Proteins co-purifying with mCherry-tagged PP1c from Plasmodium berghei schizonts, compared with untagged control pull-downs

Protein phosphatase 1 (PP1c) is a major serine/threonine phosphatase whose many functions depend on which regulatory partners bind it. Plasmodium berghei parasites carrying an mCherry-tagged PP1c were grown in mice, and schizonts were matured overnight in culture and purified on a density gradient. Soluble parasite extracts were pulled down with anti-RFP beads, and the same procedure on parental untagged parasites served as the background control.

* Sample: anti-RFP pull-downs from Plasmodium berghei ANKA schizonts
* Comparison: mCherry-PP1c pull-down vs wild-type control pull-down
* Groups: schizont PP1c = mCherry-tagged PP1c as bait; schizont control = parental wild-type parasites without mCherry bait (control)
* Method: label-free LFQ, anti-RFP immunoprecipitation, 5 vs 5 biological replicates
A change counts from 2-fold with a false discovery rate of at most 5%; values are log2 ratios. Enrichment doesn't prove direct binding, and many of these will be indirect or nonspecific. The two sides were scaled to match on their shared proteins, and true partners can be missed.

Of 746 proteins compared, 132 were enriched.

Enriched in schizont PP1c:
Symbol	Description	Log2 ratio	q
PBANKA_0516600	leucine-rich repeat protein	+12.0	3e-07
PBANKA_1218500	protein phosphatase inhibitor 2, putative	+11.7	0.0002
PBANKA_1028300	serine/threonine protein phosphatase PP1	+10.4	3e-13
PBANKA_0601600	conserved protein, unknown function	+9.0	2e-09
PBANKA_0621300	conserved Plasmodium protein, unknown function	+8.8	4e-08
PBANKA_1003100	pre-mRNA-processing-splicing factor 8, putative	+7.0	2e-09
PBANKA_1202200	U5 small nuclear ribonucleoprotein component, putative	+4.7	4e-05
PBANKA_0807000	DNA-directed RNA polymerase II subunit RPB1, putative	+4.3	4e-06
PBANKA_0522900	pre-mRNA-splicing helicase BRR2, putative	+4.0	0.0003
PBANKA_0712100	DNA helicase, putative	+3.5	1e-05
PBANKA_0312400	DNA-directed RNA polymerase II subunit RPB2, putative	+3.4	9e-05
PBANKA_1009500	NAD(P)H-dependent glutamate synthase, putative	+3.3	9e-05
PBANKA_1109800	peptidyl-prolyl cis-trans isomerase, putative	+3.1	0.0002
PBANKA_0112100	AP2 domain transcription factor, putative	+3.1	0.002
PBANKA_0937700	60S ribosomal protein L36, putative	+2.9	0.0001
PBANKA_1354500	60S ribosomal protein L18-2, putative	+2.9	1e-05
PBANKA_0613200	DNA polymerase alpha catalytic subunit A, putative	+2.8	0.005
PBANKA_0713100	rhoptry neck protein 5, putative	+2.6	5e-05
PBANKA_1315700	rhoptry neck protein 2	+2.6	0.0006
PBANKA_0717800	60S ribosomal protein L15, putative	+2.6	0.0002
PBANKA_1115200	conserved Plasmodium protein, unknown function	+2.5	0.008
PBANKA_1331400	conserved Plasmodium protein, unknown function	+2.5	5e-05
PBANKA_1423500	60S ribosomal protein L13-2, putative	+2.4	5e-05
PBANKA_1229200	60S ribosomal protein L19, putative	+2.4	0.02
PBANKA_1363000	small nuclear ribonucleoprotein E, putative	+2.4	0.0005
PBANKA_0811000	small nuclear ribonucleoprotein Sm D3, putative	+2.3	4e-05
PBANKA_1019400	60S ribosomal protein L7-3, putative	+2.3	0.0003
PBANKA_1425900	conserved Plasmodium protein, unknown function	+2.3	0.002
PBANKA_0501300	DNA polymerase delta catalytic subunit, putative	+2.3	0.05
PBANKA_1434700	clathrin heavy chain, putative	+2.1	0.0005
PBANKA_1364200	60S ribosomal protein L17, putative	+2.1	0.0003
PBANKA_1351900	60S ribosomal protein L6-2, putative	+2.1	0.0005
PBANKA_0823900	DNA-directed RNA polymerase II subunit RPB3, putative	+2.1	1e-06
PBANKA_0906400	60S ribosomal protein L35ae, putative	+2.0	0.0003
PBANKA_1200800	transformer-2 protein homolog beta, putative	+2.0	0.002
PBANKA_0408400	phosphoglycerate mutase, putative	+1.9	0.0003
PBANKA_0511900	60S ribosomal protein L3, putative	+1.9	0.0005
PBANKA_0316000	replication factor C subunit 1, putative	+1.9	0.007
PBANKA_0405300	40S ribosomal protein S23, putative	+1.9	0.006
PBANKA_0922800	small nuclear ribonucleoprotein Sm D1, putative	+1.8	0.0002
PBANKA_0405500	60S ribosomal protein L7, putative	+1.8	0.0002
PBANKA_1338300	60S ribosomal protein L6, putative	+1.8	0.0003
PBANKA_1018600	60S ribosomal protein L21, putative	+1.8	0.01
PBANKA_1231700	60S ribosomal protein L2, putative	+1.8	0.0003
PBANKA_1424300	conserved Plasmodium protein, unknown function	+1.7	0.002
PBANKA_1103000	serine/arginine-rich splicing factor 12, putative	+1.7	0.01
PBANKA_1117500	ribosomal protein L27a, putative	+1.7	0.0004
PBANKA_1033900	40S ribosomal protein S8e, putative	+1.6	0.0005
PBANKA_1027900	small nuclear ribonucleoprotein-associated protein B, putative	+1.6	0.0003
PBANKA_0807600	40S ribosomal protein S11, putative	+1.6	0.0005
PBANKA_0311800	acyl-CoA synthetase, putative	+1.6	0.006
PBANKA_1329300	40S ribosomal protein S3, putative	+1.6	3e-06
PBANKA_0925400	dynein heavy chain, putative	+1.6	0.04
PBANKA_1106700	60S ribosomal protein L4, putative	+1.6	0.0003
PBANKA_0918100	60S ribosomal protein L38, putative	+1.5	0.0008
PBANKA_0105400	coatomer alpha subunit, putative	+1.5	0.0001
PBANKA_1407600	60S ribosomal protein L24, putative	+1.5	0.004
PBANKA_1103400	60S ribosomal protein L31, putative	+1.5	1e-05
PBANKA_1202400	60S ribosomal protein L13, putative	+1.5	0.0005
PBANKA_1423600	40S ribosomal protein S16, putative	+1.5	4e-05
PBANKA_1354400	60S ribosomal protein L18, putative	+1.5	0.0004
PBANKA_1232500	eukaryotic translation initiation factor 3 subunit B, putative	+1.4	0.006
PBANKA_0604800	eukaryotic translation initiation factor 3 subunit C, putative	+1.4	0.0003
PBANKA_1214700	conserved Plasmodium protein, unknown function	+1.4	0.05
PBANKA_1305100	60S ribosomal protein L1, putative	+1.4	0.002
PBANKA_1013100	60S ribosomal protein L14, putative	+1.4	0.0004
PBANKA_1416300	40S ribosomal protein S19, putative	+1.4	0.0003
PBANKA_1343500	conserved Plasmodium protein, unknown function	+1.4	0.02
PBANKA_0414600	40S ribosomal protein S15A, putative	+1.4	0.0006
PBANKA_0601100	mitochondrial phosphate carrier protein, putative	+1.4	0.0005
PBANKA_0836800	erythrocyte membrane associated protein 1	+1.4	0.0009
PBANKA_0008101	fam-a protein	+1.4	0.003
PBANKA_1324400	60S ribosomal protein L27, putative	+1.3	0.0003
PBANKA_1427700	RuvB-like helicase 1, putative	+1.3	0.02
PBANKA_1215600	40S ribosomal protein S3A, putative	+1.3	0.0008
PBANKA_1019500	60S ribosomal protein L5, putative	+1.3	0.0009
PBANKA_1135100	40S ribosomal protein S15, putative	+1.3	0.0006
PBANKA_1014900	coatomer subunit beta, putative	+1.3	9e-05
PBANKA_1409900	AP-1 complex subunit mu-1, putative	+1.3	0.007
PBANKA_0709100	60S ribosomal protein L22, putative	+1.3	0.003
PBANKA_1242700	AP-1 complex subunit beta, putative	+1.3	0.01
PBANKA_1234800	40S ribosomal protein S9, putative	+1.3	0.003
PBANKA_0921500	small nuclear ribonucleoprotein F, putative	+1.2	0.0006
PBANKA_0918000	60S acidic ribosomal protein P0, putative	+1.2	0.0002
PBANKA_1365300	intron-binding protein aquarius, putative	+1.2	0.01
PBANKA_0617100	60S ribosomal protein L11a, putative	+1.2	0.0005
PBANKA_1127800	DnaJ protein, putative	+1.2	0.003
PBANKA_1401300	40S ribosomal protein S7, putative	+1.2	0.001
PBANKA_1231800	60S ribosomal protein L12, putative	+1.2	0.0002
PBANKA_0906500	60S ribosomal protein L28, putative	+1.2	0.002
PBANKA_0936500	replication factor C subunit 5, putative	+1.2	0.002
PBANKA_0520200	ADP/ATP transporter on adenylate translocase, putative	+1.2	2e-05
PBANKA_1226600	tubulin gamma chain, putative	+1.1	0.03
PBANKA_0715200	eukaryotic translation initiation factor 3 subunit G, putative	+1.1	0.004
PBANKA_0812000	DNA primase large subunit, putative	+1.1	0.04
PBANKA_0913700	coatomer subunit delta, putative	+1.1	0.001
PBANKA_1310800	40S ribosomal protein S5, putative	+1.1	0.006
PBANKA_1022000	40S ribosomal protein S25, putative	+1.1	0.0005
PBANKA_1028400	60S ribosomal protein L10, putative	+1.1	0.0009
PBANKA_1232100	serine/arginine-rich splicing factor 1, putative	+1.1	0.001
PBANKA_0922100	40S ribosomal protein S18, putative	+1.1	0.002
PBANKA_1232200	FACT complex subunit SPT16	+1.1	0.04
PBANKA_0941500	40S ribosomal protein S4, putative	+1.1	0.001
PBANKA_0309100	peptide chain release factor subunit 1, putative	+1.1	0.001
PBANKA_0415500	coatomer subunit beta, putative	+1.1	0.0002
PBANKA_0836200	conserved Plasmodium protein, unknown function	+1.1	0.0008
PBANKA_0523100	eukaryotic initiation factor 4A-III, putative	+1.1	0.001
RPB11	Probable DNA-directed RNA polymerase II subunit RPB11	+1.1	0.0007
PBANKA_0941800	histone H2B, putative	+1.1	0.02
PBANKA_1346700	60S ribosomal protein L23, putative	+1.0	0.001
PBANKA_0610900	HSP40, subfamily A, putative	+1.0	0.0003
PBANKA_1231000	40S ribosomal protein S11, putative	+1.0	0.001
PBANKA_1023000	myosin-specific chaperone UNC, putative	+1.0	0.007
PBANKA_1315500	sortilin, putative	+1.0	0.01
PBANKA_0619100	40S ribosomal protein S5, putative	+1.0	0.003
PBANKA_0207000	calcium-transporting ATPase, putative	+1.0	0.0002
PBANKA_1024000	thioredoxin-like protein, putative	+1.0	0.008
PBANKA_0833600	importin alpha re-exporter, putative	+1.0	0.002
PBANKA_0522800	40S ribosomal protein S19, putative	+1.0	0.003

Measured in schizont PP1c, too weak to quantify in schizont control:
Gene	Description	Replicates detected
PBANKA_0107600	conserved Plasmodium protein, unknown function	4/5
PBANKA_0515400	conserved Plasmodium protein, unknown function	5/5
PBANKA_0310800	conserved Plasmodium protein, unknown function	5/5
PBANKA_0515500	protein phosphatase inhibitor 3, putative	5/5
PBANKA_0710500	conserved Plasmodium protein, unknown function	5/5
PBANKA_0831900	nucleolar protein Nop52, putative	5/5
PBANKA_1441200	conserved Plasmodium protein, unknown function	4/5
PBANKA_1201900	40S ribosomal protein S20e, putative	5/5
PBANKA_0311200	conserved Plasmodium protein, unknown function	5/5
PBANKA_0707800	U5 small nuclear ribonucleoprotein 40 kDa protein, putative	5/5
PBANKA_0622800	conserved Plasmodium protein, unknown function	5/5
PBANKA_0822700	ribosome production factor 1, putative	5/5
PBANKA_1131500	conserved Plasmodium protein, unknown function	5/5

The most enriched proteins are classic PP1 regulators: the leucine-rich repeat protein (the sds22 counterpart) and inhibitor 2, while inhibitor 3 is detected only with the tagged bait. Spliceosome core components (PRP8, BRR2, U5 snRNP proteins, Sm proteins) and the two largest RNA polymerase II subunits also co-purify. Many 60S ribosomal proteins are modestly enriched; a pull-down captures indirect and complex-wide associations as well as direct binders.